# Mus musculus Acox2 – Peroxisomal acyl-coenzyme A oxidase 2 [Q9QXD1]

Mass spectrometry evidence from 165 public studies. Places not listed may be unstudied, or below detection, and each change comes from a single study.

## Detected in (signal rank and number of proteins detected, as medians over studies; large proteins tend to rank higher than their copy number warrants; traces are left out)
- EpH4 cells | rank 140 of 1800 (1 study)
- fetal liver HSPCs | rank 270 of 3800 (1 study)
- LM3 cells | rank 410 of 5800 (1 study)
- kidney | rank 400 of 4800 (28 studies, middle half 350 to 510)
- hepatocytes | rank 370 of 3600 (6 studies, 240 to 1100)
- liver | rank 430 of 4500 (96 studies, middle half 310 to 530)
- primary hepatocytes | rank 620 of 4900 (2 studies, 360 to 880)
- kidney (Mus musculus with Mouse kidney parvovirus) | rank 540 of 2100 (1 study)
- kidney tubules | rank 930 of 6100 (2 studies, 840 to 1000)
- kidney cortex | rank 520 of 1700 (1 study)
- small intestine | rank 950 of 5200 (1 study)
- kidney medullary cells | rank 990 of 4200 (1 study)
- intestinal organoids | rank 1600 of 4600 (3 studies, 390 to 2300)
- urine | rank 1100 of 2000 (1 study)
- glomeruli | rank 2900 of 9700 (1 study)
- pancreatic cancer organoids | rank 2400 of 5100 (1 study)
- kidney glomerulus | rank 3200 of 8800 (1 study)
- NIH-3T3 cells | rank 2600 of 5700 (1 study)
- glomerulus | rank 2300 of 4200 (3 studies, 1100 to 2300)
- alveolar type 2 cells | rank 2300 of 3700 (1 study)
- hepatoma cells | rank 3500 of 8600 (1 study)
- reprogrammed hepatocytes | rank 2400 of 3800 (1 study)
- Paneth cells | rank 2700 of 4600 (1 study)
- Paneth cells (Mus musculus with Salmonella enterica) | rank 2700 of 4600 (1 study)
- jejunum | rank 3700 of 6700 (2 studies, 2500 to 5000)
- liver-recruited macrophages | rank 3100 of 4600 (1 study)
- stomach | rank 4000 of 7400 (2 studies, 3400 to 4500)
- intestinal epithelial cells | rank 4500 of 7300 (1 study)
- liver sinusoidal endothelial cells | rank 4300 of 6500 (1 study)
- brain endothelial cells | rank 4900 of 7200 (1 study)

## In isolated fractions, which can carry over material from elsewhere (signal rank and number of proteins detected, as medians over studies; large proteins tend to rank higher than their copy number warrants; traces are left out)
- liver, mitochondria | rank 140 of 1800 (8 studies, middle half 61 to 170)
- liver, extracellular matrix | rank 240 of 2800 (1 study)
- liver, cytoplasm | rank 390 of 6600 (1 study)
- primary hepatocytes, insoluble fraction | rank 250 of 2200 (1 study)
- kidney tubular epithelial cells, mitochondria | rank 210 of 1400 (1 study)
- kidney, extracted fraction | rank 320 of 2300 (1 study)
- liver, nuclear extract | rank 680 of 6500 (1 study)
- kidney, mitochondria | rank 370 of 1600 (1 study)
- liver, membranes | rank 570 of 3500 (1 study)
- kidney, nuclear extract | rank 990 of 7200 (1 study)

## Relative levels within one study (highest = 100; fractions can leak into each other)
- kidney 100, liver 72, brain 12
- kidney 100
- kidney 100, liver 91, brain 18
- liver 100, kidney 43, small intestine 30, lung 11, down to stomach 7
- fractions of 4T1 cells: 2800 g pellet 100, large extracellular vesicles 93, blebbisomes 81, motile vesicles 23, down to small extracellular vesicles 5

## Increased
- single pre-implantation mouse embryos | mTOR inhibitor (5 days) vs normal E4.5 | quantified only in 5 d mTORi (n=4)
- gastrocnemius muscle of adult male mice | COX10 knockout vs wild type | quantified only in COX10 knockout (n=3)
- heart tissue of mice | heterozygous Chchd10 mutant knock-in vs wild type | 3.2x (n=4)
- mini-gut organoids grown from mouse Lgr5+ intestinal stem cells in Matrigel | differentiated enterocyte-like state (Wnt inhibition with IWP-2) vs crypt-like state (Wnt stimulation with CHIR99021) | 1.7x (n=3)
- mini-gut organoids grown in Matrigel from mouse Lgr5+ intestinal stem cells | differentiated (Wnt inhibition, IWP-2) vs crypt-like (Wnt stimulation, CHIR99021) | 1.7x (n=3)
- kidney lysosomal fractions of mice | AEP knockout vs wild type | 4.5x (n=3)
- kidney of C57BL/6J mice | 4 weeks vs 1 week of age | 15x (n=10)
- livers of 5-week-old HyD-LIR flox/flox mice | hepatocyte-specific HyD-LIR-Venus expression (Alb-Cre) vs HyD-LIR flox/flox control without Cre | 2x
- liver of BALB/c nude mice | SEKI melanoma xenograft cachexia vs tumour-free controls, males | 1.4x (n=2)
- liver of C57BL/6J mice | 4 weeks vs 1 week of age | 1.6x (n=10)
- liver of female Lal-/- (lysosomal acid lipase-deficient) mice | lanifibranor (30 mg/kg, 21 days) vs vehicle | 2.2x (n=4)
- cytoplasmic fraction of livers from 3-month-old C57BL/6 mice | hepatocyte-specific Atg7 knockout vs control | 4x
- cytoplasmic fraction of livers from 3-month-old C57BL/6 mice | hepatocyte Atg7 knockout with p62 S351A vs control | 3.9x
- cytoplasmic fraction of livers from 3-month-old C57BL/6 mice | hepatocyte Atg7 knockout with p62 T352A vs control | 2.4x
- liver of mice | long-acting glucagon analogue vs vehicle, chow diet | 1.6x (n=4)
- small intestinal crypts of young mice | dietary restriction vs ad libitum feeding | 3.8x (n=4)
- subcutaneous white adipose tissue of male C57BL/6J mice | cold (5 °C) vs thermoneutral (30 °C), 3 weeks | 1.5x (n=5)

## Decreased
- kidney of adult mice | unilateral ureteral obstruction vs sham operation | 30x (n=5)
- kidney of adult mice | high-fat diet vs standard diet, in wild-type mice | 2x (n=4)
- kidney of male mice | ischemia-reperfusion injury vs sham, both on methionine-deprived diet | 1.6x (n=3)
- kidney of mice with hepatocyte-specific Uox deletion and control mice | liver-specific Uox knockout vs control | 1.9x (n=6)
- cytoplasmic fraction of livers from 3-month-old C57BL/6 mice | p62 T352A knock-in vs p62 wild type, both with hepatocyte Atg7 knockout | 1.6x
- back skin of adult mice | imiquimod with vehicle gel vs vehicle gel only | 2.7x (n=6)

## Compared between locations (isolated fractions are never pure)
- extracellular vesicles from mouse 4T1 breast cancer cells | MoVes vs large EVs | 4.4x lower (n=3)
- Mus musculus | kidney vs brain | 8.5x higher (n=2)
- Mus musculus | kidney vs brain | 5.4x higher (n=2)
- Mus musculus | liver vs brain | 6.1x higher (n=2)
- Mus musculus | liver vs brain | 4.9x higher (n=2)
- Mus musculus membranes | lung vs liver | quantified only in Liver untreated (n=3)
- Mus musculus nuclear extract | lung vs liver, ZT7 | 67x lower (n=3)
- Mus musculus nuclear extract | lung vs liver, ZT10 | 72x lower (n=3)